== RELL2 (RELT-like protein 2) in Homo sapiens ==

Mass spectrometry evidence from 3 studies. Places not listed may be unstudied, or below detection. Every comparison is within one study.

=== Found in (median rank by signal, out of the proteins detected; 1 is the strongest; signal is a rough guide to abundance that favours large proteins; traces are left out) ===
  KCNR cells  rank 4200 of 8700 (1 study)
  SH-SY5Y cells  rank 4700 of 8700 (1 study)
  prefrontal cortex  rank 4800 of 8500 (1 study)
  MAST109 cells  rank 5000 of 8700 (1 study)
  Mast97 cells  rank 5000 of 8700 (1 study)

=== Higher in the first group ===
  migrasomes purified from human 786-O renal carcinoma cells | ITM2B knockdown vs control | 1.7× (n=3)